== ADIPOR-like receptor IZH2 (IZH2) in Saccharomyces cerevisiae ==

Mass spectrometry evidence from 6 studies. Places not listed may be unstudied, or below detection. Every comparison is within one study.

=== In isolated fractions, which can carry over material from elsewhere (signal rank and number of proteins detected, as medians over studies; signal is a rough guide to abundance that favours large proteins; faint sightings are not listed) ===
- cultured cells, ER membranes, Elo3 immunoisolation; #560 of 2100 (1 study)
- cultured cells, ER membranes, Rtn1 immunoisolation; #650 of 2300 (1 study)

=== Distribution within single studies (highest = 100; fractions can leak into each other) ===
- fractions of cultured cells: ER membranes, Rtn1 immunoisolation 100, carbonate-washed membranes 24, crude membranes 11, whole 5

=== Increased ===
- Saccharomyces cerevisiae cells; 2 h recovery vs YPE growth, wild type: 4x (n=3)
- whole-cell lysates of W303 yeast expressing V5-Pdr3; PSD1 overexpression import stress vs no stress: 1.6x (n=3)

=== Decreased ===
- clarified lysate of Saccharomyces cerevisiae BY4742 cells from log-phase culture; desiccated and rehydrated soluble fraction vs total lysate: 4.1x (n=3)

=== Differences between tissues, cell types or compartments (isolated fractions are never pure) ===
- Saccharomyces cerevisiae cells expressing Elo3 bait grown in SCD complete medium; Elo3-isolated ER membranes vs whole cell lysate: 19x higher (n=3)
- Saccharomyces cerevisiae cells expressing Rtn1 bait grown in SCD complete medium; Rtn1-isolated ER membranes vs whole cell lysate: 14x higher (n=3)

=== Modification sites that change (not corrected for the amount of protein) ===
- S10 phosphorylation (Q12442): Saccharomyces cerevisiae cells grown in SD medium; heat shock vs exponential growth, both untreated: 7.3x lower (n=3)
- S10 phosphorylation (Q12442): Saccharomyces cerevisiae BY4741 cells; starvation vs exponential growth: 4.2x lower (n=2)